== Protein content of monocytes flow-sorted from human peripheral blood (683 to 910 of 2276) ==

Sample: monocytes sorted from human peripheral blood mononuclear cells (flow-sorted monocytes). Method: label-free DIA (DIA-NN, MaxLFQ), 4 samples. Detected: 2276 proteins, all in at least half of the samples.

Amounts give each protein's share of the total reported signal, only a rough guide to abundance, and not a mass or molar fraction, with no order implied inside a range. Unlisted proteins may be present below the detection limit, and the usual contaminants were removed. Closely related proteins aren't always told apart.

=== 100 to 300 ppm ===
Gene name,Protein id,Description
ABHD14B,Q96IU4,Putative protein-lysine deacylase ABHD14B
ACAT2,Q9BWD1,"Acetyl-CoA acetyltransferase, cytosolic"
ACTG2,P63267,"Actin, gamma-enteric smooth muscle"
ACTL6A,O96019,Actin-like protein 6A
ADPGK,Q9BRR6,ADP-dependent glucokinase
ADRM1,Q16186,Proteasomal ubiquitin receptor ADRM1
AGTRAP,Q6RW13,Type-1 angiotensin II receptor-associated protein
AHSA1,O95433,Activator of 90 kDa heat shock protein ATPase homolog 1
AIFM1,O95831,"Apoptosis-inducing factor 1, mitochondrial"
AIMP1,Q12904,Aminoacyl tRNA synthase complex-interacting multifunctional protein 1
AKR1A1,P14550,Aldo-keto reductase family 1 member A1
AKR7A2,O43488,Aflatoxin B1 aldehyde reductase member 2
ALDH4A1,P30038,"Delta-1-pyrroline-5-carboxylate dehydrogenase, mitochondrial"
AP1M1,Q9BXS5,AP-1 complex subunit mu-1
AP2B1,P63010,AP-2 complex subunit beta
AP2M1,Q96CW1,AP-2 complex subunit mu
API5,Q9BZZ5,Apoptosis inhibitor 5
ARF4,P18085,ADP-ribosylation factor 4
ARG1,P05089,Arginase-1
ARHGAP45,Q92619,Rho GTPase-activating protein 45
ARHGEF6,Q15052,Rho guanine nucleotide exchange factor 6
ARL8A,Q96BM9,ADP-ribosylation factor-like protein 8A
ARRB2,P32121,Beta-arrestin-2
ATIC,P31939,Bifunctional purine biosynthesis protein ATIC
ATP5PO,P48047,"ATP synthase peripheral stalk subunit OSCP, mitochondrial"
B2M,P61769,Beta-2-microglobulin
BID,P55957,BH3-interacting domain death agonist
BLMH,Q13867,Bleomycin hydrolase
CA2,P00918,Carbonic anhydrase 2
CAPN2,P17655,Calpain-2 catalytic subunit
CCT7,Q99832,T-complex protein 1 subunit eta
CD33,P20138,Myeloid cell surface antigen CD33
CD47,Q08722,Leukocyte surface antigen CD47
CD53,P19397,Leukocyte surface antigen CD53
CD74,P04233,HLA class II histocompatibility antigen gamma chain
CHCHD3,Q9NX63,MICOS complex subunit MIC19
CHMP1B,Q7LBR1,Charged multivesicular body protein 1b
CHMP6,Q96FZ7,Charged multivesicular body protein 6
CNN2,Q99439,Calponin-2
CNPY2,Q9Y2B0,Protein canopy homolog 2
COPZ1,P61923,Coatomer subunit zeta-1
CPSF6,Q16630,Cleavage and polyadenylation specificity factor subunit 6
CTSH,P09668,Pro-cathepsin H
CYC1,P08574,"Cytochrome c1, heme protein, mitochondrial"
CYFIP2,Q96F07,Cytoplasmic FMR1-interacting protein 2
DARS1,P14868,"Aspartate--tRNA ligase, cytoplasmic"
DDB1,Q16531,DNA damage-binding protein 1
DDOST,P39656,Dolichyl-diphosphooligosaccharide--protein glycosyltransferase 48 kDa subunit
DENND1A,Q8TEH3,DENN domain-containing protein 1A
DLAT,P10515,"Dihydrolipoyllysine-residue acetyltransferase component of pyruvate dehydrogenase complex, mitochondrial"
DNAJA1,P31689,DnaJ homolog subfamily A member 1
DNM2,P50570,Dynamin-2
DOCK2,Q92608,Dedicator of cytokinesis protein 2
DPP3,Q9NY33,Dipeptidyl peptidase 3
DTYMK,P23919,Thymidylate kinase
DYSF,O75923,Dysferlin
ECHDC1,Q9NTX5,Ethylmalonyl-CoA decarboxylase
ECHS1,P30084,"Enoyl-CoA hydratase, mitochondrial"
EFTUD2,Q15029,116 kDa U5 small nuclear ribonucleoprotein component
EHD1,Q9H4M9,EH domain-containing protein 1
EIF2A,Q9BY44,Eukaryotic translation initiation factor 2A
EIF3D,O15371,Eukaryotic translation initiation factor 3 subunit D
EIF3E,P60228,Eukaryotic translation initiation factor 3 subunit E
EIF3K,Q9UBQ5,Eukaryotic translation initiation factor 3 subunit K
EIF3L,Q9Y262,Eukaryotic translation initiation factor 3 subunit L
EMD,P50402,Emerin
ERAP1,Q9NZ08,Endoplasmic reticulum aminopeptidase 1
ERLIN2,O94905,Erlin-2
ETHE1,O95571,"Persulfide dioxygenase ETHE1, mitochondrial"
FBL,P22087,rRNA 2'-O-methyltransferase fibrillarin
FGR,P09769,Tyrosine-protein kinase Fgr
FLNB,O75369,Filamin-B
FLOT1,O75955,Flotillin-1
FLOT2,Q14254,Flotillin-2
FNBP1,Q96RU3,Formin-binding protein 1
FTL,P02792,Ferritin light chain
GALT,P07902,Galactose-1-phosphate uridylyltransferase
GLOD4,Q9HC38,Glyoxalase domain-containing protein 4
GMPPB,Q9Y5P6,Mannose-1-phosphate guanylyltransferase catalytic subunit beta
GNA13,Q14344,Guanine nucleotide-binding protein subunit alpha-13
GRK2,P25098,Beta-adrenergic receptor kinase 1
HADH,Q16836,"Hydroxyacyl-coenzyme A dehydrogenase, mitochondrial"
HARS1,P12081,"Histidine--tRNA ligase, cytoplasmic"
HINT1,P49773,Adenosine 5'-monophosphoramidase HINT1
HLA-DRA,P01903,"HLA class II histocompatibility antigen, DR alpha chain"
HMGA1,P17096,High mobility group protein HMG-I/HMG-Y
HMOX1,P09601,Heme oxygenase 1
HNMT,P50135,Histamine N-methyltransferase
HSD17B10,Q99714,3-hydroxyacyl-CoA dehydrogenase type-2
HSD17B11,Q8NBQ5,Estradiol 17-beta-dehydrogenase 11
HSPA4,P34932,Heat shock 70 kDa protein 4
IDH3A,P50213,"Isocitrate dehydrogenase [NAD] subunit alpha, mitochondrial"
IRF2BP2,Q7Z5L9,Interferon regulatory factor 2-binding protein 2
IST1,P53990,IST1 homolog
KRAS,P01116,GTPase KRas
LRRC25,Q8N386,Leucine-rich repeat-containing protein 25
LSM8,O95777,U6 snRNA-associated Sm-like protein LSm8
LUC7L2,Q9Y383,Putative RNA-binding protein Luc7-like 2
M6PR,P20645,Cation-dependent mannose-6-phosphate receptor
MAGT1,Q9H0U3,Dolichyl-diphosphooligosaccharide--protein glycosyltransferase subunit MAGT1
MARS1,P56192,"Methionine--tRNA ligase, cytoplasmic"
MCMBP,Q9BTE3,Mini-chromosome maintenance complex-binding protein
MLEC,Q14165,Malectin
MSL1,Q68DK7,Male-specific lethal 1 homolog
NAP1L1,P55209,Nucleosome assembly protein 1-like 1
NAP1L4,Q99733,Nucleosome assembly protein 1-like 4
NARS1,O43776,"Asparagine--tRNA ligase, cytoplasmic"
NASP,P49321,Nuclear autoantigenic sperm protein
NCF4,Q15080,Neutrophil cytosol factor 4
NDUFA10,O95299,"NADH dehydrogenase [ubiquinone] 1 alpha subcomplex subunit 10, mitochondrial"
NDUFA12,Q9UI09,NADH dehydrogenase [ubiquinone] 1 alpha subcomplex subunit 12
NDUFA4,O00483,Cytochrome c oxidase subunit NDUFA4
NEK7,Q8TDX7,Serine/threonine-protein kinase Nek7
NIBAN1,Q9BZQ8,Protein Niban 1
NME2,P22392,Nucleoside diphosphate kinase B
NME3,Q13232,Nucleoside diphosphate kinase 3
NOP58,Q9Y2X3,Nucleolar protein 58
NPEPPS,P55786,Puromycin-sensitive aminopeptidase
NSFL1C,Q9UNZ2,NSFL1 cofactor p47
NUMA1,Q14980,Nuclear mitotic apparatus protein 1
NUP210,Q8TEM1,Nuclear pore membrane glycoprotein 210
NUP50,Q9UKX7,Nuclear pore complex protein Nup50
OGDH,Q02218,2-oxoglutarate dehydrogenase complex component E1
OLA1,Q9NTK5,Obg-like ATPase 1
PABPC1,P11940,Polyadenylate-binding protein 1
PABPN1,Q86U42,Polyadenylate-binding protein 2
PADI2,Q9Y2J8,Protein-arginine deiminase type-2
PAXX,Q9BUH6,Protein PAXX
PCYT1A,P49585,Choline-phosphate cytidylyltransferase A
PDCD10,Q9BUL8,Programmed cell death protein 10
PIP4K2A,P48426,Phosphatidylinositol 5-phosphate 4-kinase type-2 alpha
PLCB2,Q00722,"1-phosphatidylinositol 4,5-bisphosphate phosphodiesterase beta-2"
PLXNB2,O15031,Plexin-B2
PNP,P00491,Purine nucleoside phosphorylase
PPM1F,P49593,Protein phosphatase 1F
PPP1R18,Q6NYC8,Phostensin
PPP3CA,Q08209,Protein phosphatase 3 catalytic subunit alpha
PPP6R1,Q9UPN7,Serine/threonine-protein phosphatase 6 regulatory subunit 1
PPT1,P50897,Palmitoyl-protein thioesterase 1
PREP,P48147,Prolyl endopeptidase
PRPF8,Q6P2Q9,Pre-mRNA-processing-splicing factor 8
PSMB8,P28062,Proteasome subunit beta type-8
PSMC1,P62191,26S proteasome regulatory subunit 4
PSMC6,P62333,26S proteasome regulatory subunit 10B
PSMD11,O00231,26S proteasome non-ATPase regulatory subunit 11
PSMD3,O43242,26S proteasome non-ATPase regulatory subunit 3
PSMD7,P51665,26S proteasome non-ATPase regulatory subunit 7
PTK2B,Q14289,Protein-tyrosine kinase 2-beta
RAB18,Q9NP72,Ras-related protein Rab-18
RAB5A,P20339,Ras-related protein Rab-5A
RAB5B,P61020,Ras-related protein Rab-5B
RAB6A,P20340,Ras-related protein Rab-6A
RARS1,P54136,"Arginine--tRNA ligase, cytoplasmic"
RBM14,Q96PK6,RNA-binding protein 14
RBM25,P49756,RNA-binding protein 25
RBM8A,Q9Y5S9,RNA-binding protein 8A
REEP5,Q00765,Receptor expression-enhancing protein 5
RPA1,P27694,Replication protein A 70 kDa DNA-binding subunit
RPA2,P15927,Replication protein A 32 kDa subunit
RPL34,P49207,Large ribosomal subunit protein eL34
RPL36AL,Q969Q0,Ribosomal protein eL42-like
RPL38,P63173,Large ribosomal subunit protein eL38
RPS12,P25398,Small ribosomal subunit protein eS12
RPS6KA3,P51812,Ribosomal protein S6 kinase alpha-3
RTCB,Q9Y3I0,RNA-splicing ligase RtcB homolog
RTN3,O95197,Reticulon-3
RUVBL1,Q9Y265,RuvB-like 1
RUVBL2,Q9Y230,RuvB-like 2
SAP18,O00422,Histone deacetylase complex subunit SAP18
SCPEP1,Q9HB40,Retinoid-inducible serine carboxypeptidase
SDCBP,O00560,Syntenin-1
SDHB,P21912,"Succinate dehydrogenase [ubiquinone] iron-sulfur subunit, mitochondrial"
SEPTIN9,Q9UHD8,Septin-9
SERBP1,Q8NC51,SERPINE1 mRNA-binding protein 1
SERPINA3,P01011,Alpha-1-antichymotrypsin
SERPINB6,P35237,Serpin B6
SF1,Q15637,Splicing factor 1
SF3A1,Q15459,Splicing factor 3A subunit 1
SF3B1,O75533,Splicing factor 3B subunit 1
SF3B2,Q13435,Splicing factor 3B subunit 2
SFXN1,Q9H9B4,Sideroflexin-1
SFXN3,Q9BWM7,Sideroflexin-3
SH3BP1,Q9Y3L3,SH3 domain-binding protein 1
SHTN1,A0MZ66,Shootin-1
SLC16A3,O15427,Monocarboxylate transporter 4
SLC25A6,P12236,ADP/ATP translocase 3
SLC2A3,P11169,"Solute carrier family 2, facilitated glucose transporter member 3"
SMC1A,Q14683,Structural maintenance of chromosomes protein 1A
SMC3,Q9UQE7,Structural maintenance of chromosomes protein 3
SNAP23,O00161,Synaptosomal-associated protein 23
SNRNP70,P08621,U1 small nuclear ribonucleoprotein 70 kDa
SNRPA1,P09661,U2 small nuclear ribonucleoprotein A'
SNX18,Q96RF0,Sorting nexin-18
SNX2,O60749,Sorting nexin-2
SOD2,P04179,"Superoxide dismutase [Mn], mitochondrial"
SORD,Q00796,Sorbitol dehydrogenase
SPNS1,Q9H2V7,Protein spinster homolog 1
SRP14,P37108,Signal recognition particle 14 kDa protein
STAT1,P42224,Signal transducer and activator of transcription 1-alpha/beta
STK26,Q9P289,Serine/threonine-protein kinase 26
STK4,Q13043,Serine/threonine-protein kinase 4
STOML2,Q9UJZ1,"Stomatin-like protein 2, mitochondrial"
STT3A,P46977,Dolichyl-diphosphooligosaccharide--protein glycosyltransferase subunit STT3A
SYK,P43405,Tyrosine-protein kinase SYK
TAPBP,O15533,Tapasin
TARS1,P26639,"Threonine--tRNA ligase 1, cytoplasmic"
TBCB,Q99426,Tubulin-folding cofactor B
TES,Q9UGI8,Testin
TIAL1,Q01085,Nucleolysin TIAR
TMA7,Q9Y2S6,Translation machinery-associated protein 7
TMEM205,Q6UW68,Transmembrane protein 205
TMOD3,Q9NYL9,Tropomodulin-3
TNPO1,Q92973,Transportin-1
TPT1,P13693,Translationally-controlled tumor protein
TRIM25,Q14258,E3 ubiquitin/ISG15 ligase TRIM25
TWF2,Q6IBS0,Twinfilin-2
TXNDC5,Q8NBS9,Thioredoxin domain-containing protein 5
TXNL1,O43396,Thioredoxin-like protein 1
TXNRD1,Q16881,"Thioredoxin reductase 1, cytoplasmic"
U2AF2,P26368,Splicing factor U2AF 65 kDa subunit
UBE2V1,Q13404,Ubiquitin-conjugating enzyme E2 variant 1
USP14,P54578,Ubiquitin carboxyl-terminal hydrolase 14
USP5,P45974,Ubiquitin carboxyl-terminal hydrolase 5
VCAN,P13611,Versican core protein
VDAC3,Q9Y277,Non-selective voltage-gated ion channel VDAC3
VPS35,Q96QK1,Vacuolar protein sorting-associated protein 35
XPNPEP1,Q9NQW7,Xaa-Pro aminopeptidase 1
ZNF207,O43670,BUB3-interacting and GLEBS motif-containing protein ZNF207